== Danio rerio gsto1 Glutathione S-transferase omega ==

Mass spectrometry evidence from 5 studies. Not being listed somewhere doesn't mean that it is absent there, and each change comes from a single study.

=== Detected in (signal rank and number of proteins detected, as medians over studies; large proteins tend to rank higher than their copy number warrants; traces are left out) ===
* gut  no. 100 of 480 (1 study)
* eye  no. 1000 of 2700 (1 study)
* sperm  no. 1800 of 4700 (1 study)
* larva  no. 2400 of 6000 (1 study)
* ventricle  no. 3300 of 5000 (1 study)
* atrium  no. 3500 of 5300 (1 study)